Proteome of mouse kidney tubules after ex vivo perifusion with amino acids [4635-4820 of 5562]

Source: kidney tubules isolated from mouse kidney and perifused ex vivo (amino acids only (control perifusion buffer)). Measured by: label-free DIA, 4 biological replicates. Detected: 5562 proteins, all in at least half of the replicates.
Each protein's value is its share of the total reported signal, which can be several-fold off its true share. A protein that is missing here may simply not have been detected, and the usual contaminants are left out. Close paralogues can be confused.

Ndst1 (Bifunctional heparan sulfate N-deacetylase/N-sulfotransferase 1) [Q3UHN9]: 3.8 ppm; TCAIM (T-cell activation inhibitor, mitochondrial) [Q66JZ4]: 3.8 ppm; Tom1l1 (TOM1-like protein 1) [Q923U0]: 3.7 ppm; Stim1 (Stromal interaction molecule 1) [P70302]: 3.7 ppm; Mtif2 (Translation initiation factor IF-2, mitochondrial) [Q91YJ5]: 3.7 ppm; Mier1 (Mesoderm induction early response protein 1) [Q5UAK0]: 3.7 ppm; Tmem176a (Transmembrane protein 176A) [Q9DCS1]: 3.7 ppm; Ccser2 (Serine-rich coiled-coil domain-containing protein 2) [Q3UHI0]: 3.7 ppm; Agtrap (Type-1 angiotensin II receptor-associated protein) [Q9WVK0]: 3.7 ppm.
Mink1 (Misshapen-like kinase 1) [Q9JM52]: 3.7 ppm; Pih1d1 (PIH1 domain-containing protein 1) [Q9CQJ2]: 3.7 ppm; Trim24 (Transcription intermediary factor 1-alpha) [Q64127]: 3.7 ppm; Sugp1 (SURP and G-patch domain-containing protein 1) [Q8CH02]: 3.7 ppm; Ca1 (Carbonic anhydrase 1) [P13634]: 3.7 ppm; Ccnt1 (Cyclin-T1) [Q9QWV9]: 3.7 ppm; Ercc1 (DNA excision repair protein ERCC-1) [P07903]: 3.7 ppm; Stambp (STAM-binding protein) [Q9CQ26]: 3.7 ppm; Anapc1 (Anaphase-promoting complex subunit 1) [P53995]: 3.7 ppm.
Lgals9 (Galectin-9) [O08573]: 3.7 ppm; Grn (Progranulin) [P28798]: 3.7 ppm; Cfap36 (Cilia- and flagella-associated protein 36) [Q8C6E0]: 3.7 ppm; Trim32 (E3 ubiquitin-protein ligase TRIM32) [Q8CH72]: 3.6 ppm; Ark2n (Protein ARK2N) [Q8BH50]: 3.6 ppm; Cnp (2',3'-cyclic-nucleotide 3'-phosphodiesterase) [P16330]: 3.6 ppm; Tfb2m (Dimethyladenosine transferase 2, mitochondrial) [Q3TL26]: 3.6 ppm; Slc35e1 (Solute carrier family 35 member E1) [Q8CD26]: 3.6 ppm; Ppp1r16a (Protein phosphatase 1 regulatory subunit 16A) [Q923M0]: 3.6 ppm.
Cox17 (Cytochrome c oxidase copper chaperone) [P56394]: 3.6 ppm; Polr2e (DNA-directed RNA polymerases I, II, and III subunit RPABC1) [Q80UW8]: 3.6 ppm; Specc1l (Cytospin-A) [Q2KN98]: 3.6 ppm; Plpp6 (Polyisoprenoid diphosphate/phosphate phosphohydrolase PLPP6) [Q9D4F2]: 3.6 ppm; Mpdz (Multiple PDZ domain protein) [Q8VBX6]: 3.6 ppm; Qrich1 (Transcriptional regulator QRICH1) [Q3UA37]: 3.6 ppm; Ankrd17 (Ankyrin repeat domain-containing protein 17) [Q99NH0]: 3.6 ppm; Prkdc (DNA-dependent protein kinase catalytic subunit) [P97313]: 3.6 ppm; Gtf2a1 (Transcription initiation factor IIA subunit 1) [Q99PM3]: 3.6 ppm.
Atxn7l3b (Ataxin-7-like protein 3B) [Q3UD01]: 3.6 ppm; Capn7 (Calpain-7) [Q9R1S8]: 3.6 ppm; Dnmt1 (DNA (cytosine-5)-methyltransferase 1) [P13864]: 3.6 ppm; Pbrm1 (Protein polybromo-1) [Q8BSQ9]: 3.6 ppm; Kmt2d (Histone-lysine N-methyltransferase 2D) [Q6PDK2]: 3.6 ppm; Wipf2 (WAS/WASL-interacting protein family member 2) [Q6PEV3]: 3.6 ppm; Bag5 (BAG family molecular chaperone regulator 5) [Q8CI32]: 3.6 ppm; Gbp6 (Guanylate-binding protein 6) [A0A0G2JDV3]: 3.6 ppm; Zbtb7a (Zinc finger and BTB domain-containing protein 7A) [O88939]: 3.6 ppm.
Acot7 (Cytosolic acyl coenzyme A thioester hydrolase) [Q91V12]: 3.6 ppm; Fbxo38 (F-box only protein 38) [Q8BMI0]: 3.5 ppm; Ccpg1 (Cell cycle progression protein 1) [Q640L3]: 3.5 ppm; Lgr4 (Leucine-rich repeat-containing G-protein coupled receptor 4) [A2ARI4]: 3.5 ppm; Mbd2 (Methyl-CpG-binding domain protein 2) [Q9Z2E1]: 3.5 ppm; Apon (Apolipoprotein N) [G3X9D6]: 3.5 ppm; Rnf14 (E3 ubiquitin-protein ligase RNF14) [Q9JI90]: 3.5 ppm; Dync2h1 (Cytoplasmic dynein 2 heavy chain 1) [Q45VK7]: 3.5 ppm; Trappc10 (Trafficking protein particle complex subunit 10) [Q3TLI0]: 3.5 ppm.
Sdcbp (Syntenin-1) [O08992]: 3.5 ppm; Rngtt (mRNA-capping enzyme) [O55236]: 3.5 ppm; Shank3 (SH3 and multiple ankyrin repeat domains protein 3) [Q4ACU6]: 3.5 ppm; Rbp1 (Retinol-binding protein 1) [Q00915]: 3.5 ppm; Steap2 (Metalloreductase STEAP2) [Q8BWB6]: 3.5 ppm; Cckar (Cholecystokinin receptor type A) [O08786]: 3.5 ppm; B4galt5 (Beta-1,4-galactosyltransferase 5) [Q9JMK0]: 3.5 ppm; Pdzd2 (PDZ domain containing 2) [E9Q1M1]: 3.5 ppm; Tex10 (Testis-expressed protein 10) [Q3URQ0]: 3.5 ppm.
Upf3b (UPF3 regulator of nonsense transcripts homolog B (yeast)) [Q3ULL6]: 3.5 ppm; Pacc1 (Proton-activated chloride channel) [Q9D771]: 3.5 ppm; Ubp1 (Upstream-binding protein 1) [Q811S7]: 3.5 ppm; Gtf3c3 (General transcription factor IIIC, polypeptide 3) [Q3TMP1]: 3.4 ppm; Nsrp1 (Nuclear speckle splicing regulatory protein 1) [Q5NCR9]: 3.4 ppm; Golph3l (Golgi phosphoprotein 3-like) [Q8R088]: 3.4 ppm; Camsap2 (Calmodulin-regulated spectrin-associated protein 2) [Q8C1B1]: 3.4 ppm; Ptpn9 (Tyrosine-protein phosphatase non-receptor type 9) [O35239]: 3.4 ppm; Dtx3l (E3 ubiquitin-protein ligase DTX3L) [Q3UIR3]: 3.4 ppm.
Smarcd3 (SWI/SNF-related matrix-associated actin-dependent regulator of chromatin subfamily D member 3) [Q6P9Z1]: 3.4 ppm; Pip5k1c (Phosphatidylinositol 4-phosphate 5-kinase type-1 gamma) [O70161]: 3.4 ppm; Ints1 (Integrator complex subunit 1) [Q6P4S8]: 3.4 ppm; Zcchc8 (Zinc finger CCHC domain-containing protein 8) [Q9CYA6]: 3.4 ppm; Sh3tc1 (SH3 domain and tetratricopeptide repeats 1) [G3X9F6]: 3.4 ppm; Lpgat1 (Acyl-CoA:lysophosphatidylglycerol acyltransferase 1) [Q91YX5]: 3.4 ppm; Nap1l1 (Nucleosome assembly protein 1-like 1) [P28656]: 3.4 ppm; Rrp1 (Ribosomal RNA processing protein 1 homolog A) [P56183]: 3.4 ppm; Rere (Arginine-glutamic acid dipeptide repeats protein) [Q80TZ9]: 3.4 ppm.
Akap13 (A-kinase anchor protein 13) [E9Q394]: 3.3 ppm; Retreg1 (Reticulophagy regulator 1) [Q8VE91]: 3.3 ppm; Afg2b (ATPase family gene 2 protein homolog B) [A0A7N9VSG0]: 3.3 ppm; Tatdn1 (Deoxyribonuclease TATDN1) [Q6P8M1]: 3.3 ppm; Stxbp6 (Syntaxin-binding protein 6) [Q8R3T5]: 3.3 ppm; Dhx8 (ATP-dependent RNA helicase DHX8) [A2A4P0]: 3.3 ppm; Bloc1s1 (Biogenesis of lysosome-related organelles complex 1 subunit 1) [O55102]: 3.3 ppm; Plekhf2 (Pleckstrin homology domain-containing family F member 2) [Q91WB4]: 3.3 ppm; Esam (Endothelial cell-selective adhesion molecule) [Q925F2]: 3.3 ppm.
Q9CWB7 (Glutaredoxin-like protein C5orf63 homolog): 3.3 ppm; Zkscan1 (Zinc finger protein with KRAB and SCAN domains 1) [Q8BGS3]: 3.3 ppm; Parvb (Beta-parvin) [Q9ES46]: 3.3 ppm; Ampd3 (AMP deaminase 3) [O08739]: 3.3 ppm; Atad2b (ATPase family, AAA domain containing 2B) [E9Q166]: 3.3 ppm; Cwc27 (Spliceosome-associated protein CWC27 homolog) [Q3TKY6]: 3.3 ppm; Wwp1 (NEDD4-like E3 ubiquitin-protein ligase WWP1) [Q8BZZ3]: 3.3 ppm; Lrrfip1 (Leucine-rich repeat flightless-interacting protein 1) [Q3UZ39]: 3.3 ppm; Ankrd44 (Serine/threonine-protein phosphatase 6 regulatory ankyrin repeat subunit B) [B2RXR6]: 3.3 ppm.
Ints5 (Integrator complex subunit 5) [Q8CHT3]: 3.3 ppm; Paox (Peroxisomal N(1)-acetyl-spermine/spermidine oxidase) [Q8C0L6]: 3.3 ppm; Jpt1 (Jupiter microtubule associated homolog 1) [P97825]: 3.3 ppm; Arhgap35 (Rho GTPase-activating protein 35) [Q91YM2]: 3.3 ppm; Klc2 (Kinesin light chain 2) [O88448]: 3.3 ppm; Ascc2 (Activating signal cointegrator 1 complex subunit 2) [Q91WR3]: 3.3 ppm; Rab25 (Ras-related protein Rab-25) [Q9WTL2]: 3.3 ppm; Bag4 (BAG family molecular chaperone regulator 4) [Q8CI61]: 3.3 ppm; Tpd52l1 (Tumor protein D53) [O54818]: 3.2 ppm.
Rusf1 (RUS family member 1) [Q91W34]: 3.2 ppm; Slc2a4 (Solute carrier family 2, facilitated glucose transporter member 4) [P14142]: 3.2 ppm; Ezh1 (Histone-lysine N-methyltransferase EZH1) [P70351]: 3.2 ppm; Inppl1 (Phosphatidylinositol 3,4,5-trisphosphate 5-phosphatase 2) [Q6P549]: 3.2 ppm; Zc3hc1 (Zinc finger C3HC-type protein 1) [Q80YV2]: 3.2 ppm; Senp7 (Sentrin-specific protease 7) [Q8BUH8]: 3.2 ppm; Evc (EvC complex member EVC) [P57680]: 3.2 ppm; Pde4c (3',5'-cyclic-AMP phosphodiesterase 4C) [Q3UEI1]: 3.2 ppm; Ift74 (Intraflagellar transport protein 74 homolog) [Q8BKE9]: 3.2 ppm.
Syf2 (Pre-mRNA-splicing factor SYF2) [Q9D198]: 3.2 ppm; Vps37b (Vacuolar protein sorting-associated protein 37B) [Q8R0J7]: 3.2 ppm; Chac2 (Putative glutathione-specific gamma-glutamylcyclotransferase 2) [Q9CQG1]: 3.2 ppm; Fam241b (Protein FAM241B) [Q9D882]: 3.2 ppm; Map3k1 (Mitogen-activated protein kinase kinase kinase 1) [P53349]: 3.2 ppm; Akap10 (A-kinase anchor protein 10, mitochondrial) [O88845]: 3.2 ppm; Spast (Spastin) [Q9QYY8]: 3.2 ppm; Cracdl (Capping protein inhibiting regulator of actin like) [E9Q3M9]: 3.2 ppm; Bmp2k (BMP-2-inducible protein kinase) [Q91Z96]: 3.1 ppm.
Psmd10 (26S proteasome non-ATPase regulatory subunit 10) [Q9Z2X2]: 3.1 ppm; Rb1cc1 (RB1-inducible coiled-coil protein 1) [Q9ESK9]: 3.1 ppm; Prkce (Protein kinase C epsilon type) [P16054]: 3.1 ppm; Bltp3a (Bridge-like lipid transfer protein family member 3A) [B2KF50]: 3.1 ppm; Ppp4r1 (Serine/threonine-protein phosphatase 4 regulatory subunit 1) [Q8K2V1]: 3.1 ppm; Pofut1 (GDP-fucose protein O-fucosyltransferase 1) [Q91ZW2]: 3.1 ppm; Rrp1b (Ribosomal RNA processing protein 1 homolog B) [Q91YK2]: 3.1 ppm; Chchd1 (Small ribosomal subunit protein mS37) [Q9CQA6]: 3.1 ppm; Golim4 (Golgi integral membrane protein 4) [Q8BXA1]: 3.1 ppm.
Stk39 (STE20/SPS1-related proline-alanine-rich protein kinase) [Q9Z1W9]: 3.1 ppm; Znrf2 (E3 ubiquitin-protein ligase ZNRF2) [Q71FD5]: 3.1 ppm; Ell (RNA polymerase II elongation factor ELL) [O08856]: 3.1 ppm; Tgfbrap1 (Transforming growth factor-beta receptor-associated protein 1) [Q3UR70]: 3.1 ppm; Mtrf1l (Peptide chain release factor 1-like, mitochondrial) [Q8BJU9]: 3.1 ppm; Ctu2 (Cytoplasmic tRNA 2-thiolation protein 2) [Q3U308]: 3.1 ppm; Hps5 (BLOC-2 complex member HPS5) [P59438]: 3.1 ppm; Smcr8 (Guanine nucleotide exchange protein SMCR8) [Q3UMB5]: 3.1 ppm; Arhgef11 (Rho guanine nucleotide exchange factor (GEF) 11) [Q68FM7]: 3.1 ppm.
Naalad2 (N-acetylated-alpha-linked acidic dipeptidase 2) [Q9CZR2]: 3.1 ppm; Golga1 (Golgin subfamily A member 1) [Q9CW79]: 3 ppm; Rnaseh2b (Ribonuclease H2 subunit B) [Q80ZV0]: 3 ppm; Errfi1 (ERBB receptor feedback inhibitor 1) [Q99JZ7]: 3 ppm; Ceacam2 (Cell adhesion molecule CEACAM2) [Q925P2]: 3 ppm; Sde2 (Splicing regulator SDE2) [Q8K1J5]: 3 ppm; Eml1 (Echinoderm microtubule-associated protein-like 1) [Q05BC3]: 3 ppm; Tprkb (EKC/KEOPS complex subunit Tprkb) [Q8QZZ7]: 3 ppm; Rhog (Rho-related GTP-binding protein RhoG) [P84096]: 3 ppm.
Arhgap12 (Rho GTPase-activating protein 12) [Q8C0D4]: 3 ppm; Lemd3 (Inner nuclear membrane protein Man1) [Q9WU40]: 3 ppm; Acot6 (Acyl-coenzyme A thioesterase 6) [Q32Q92]: 3 ppm; Hps6 (BLOC-2 complex member HPS6) [Q8BLY7]: 3 ppm; Vcpip1 (Deubiquitinating protein VCPIP1) [Q8CDG3]: 3 ppm; Mbd1 (Methyl-CpG-binding domain protein 1) [Q9Z2E2]: 3 ppm; Leo1 (RNA polymerase-associated protein LEO1) [Q5XJE5]: 3 ppm; Nhp2 (H/ACA ribonucleoprotein complex subunit 2) [Q9CRB2]: 3 ppm; Rab27b (Ras-related protein Rab-27B) [Q99P58]: 3 ppm.
Dhx36 (ATP-dependent DNA/RNA helicase DHX36) [Q8VHK9]: 3 ppm; Ankrd27 (Ankyrin repeat domain-containing protein 27) [Q3UMR0]: 3 ppm; Dbr1 (Lariat debranching enzyme) [Q923B1]: 2.9 ppm; Mvb12b (Multivesicular body subunit 12B) [Q6KAU4]: 2.9 ppm; Stk38l (Serine/threonine-protein kinase 38-like) [Q7TSE6]: 2.9 ppm; Shroom2 (Protein Shroom2) [A2ALU4]: 2.9 ppm; Prkaca (cAMP-dependent protein kinase catalytic subunit alpha) [P05132]: 2.9 ppm; Rtf2 (Replication termination factor 2) [Q99K95]: 2.9 ppm; Szrd1 (SUZ RNA-binding domain-containing) [Q6NXN1]: 2.9 ppm.
Pcmtd2 (Protein-L-isoaspartate O-methyltransferase domain-containing protein 2) [Q8BHD8]: 2.9 ppm; Exog (Nuclease EXOG, mitochondrial) [Q8C163]: 2.9 ppm; Ap5z1 (AP-5 complex subunit zeta-1) [Q3U829]: 2.9 ppm; Ciao3 (Cytosolic iron-sulfur assembly component 3) [Q7TMW6]: 2.9 ppm; Zmynd8 (Zinc finger, MYND-type containing 8) [A2A484]: 2.9 ppm; Get4 (Golgi to ER traffic protein 4 homolog) [Q9D1H7]: 2.9 ppm; Pfkfb4 (6-phosphofructo-2-kinase/fructose-2,6-bisphosphatase 4) [Q6DTY7]: 2.9 ppm; Rnf121 (E3 ubiquitin ligase Rnf121) [Q8R1Z9]: 2.9 ppm; Rasal2 (RAS protein activator like 2) [E9PW37]: 2.9 ppm.
Pole3 (DNA polymerase epsilon subunit 3) [Q9JKP7]: 2.9 ppm; Pde2a (cGMP-dependent 3',5'-cyclic phosphodiesterase) [Q922S4]: 2.9 ppm; Klhdc10 (Kelch domain-containing protein 10) [Q6PAR0]: 2.9 ppm; Xpc (DNA repair protein complementing XP-C cells homolog) [P51612]: 2.9 ppm; Ireb2 (Iron-responsive element-binding protein 2) [Q811J3]: 2.9 ppm; Rictor (Rapamycin-insensitive companion of mTOR) [Q6QI06]: 2.9 ppm.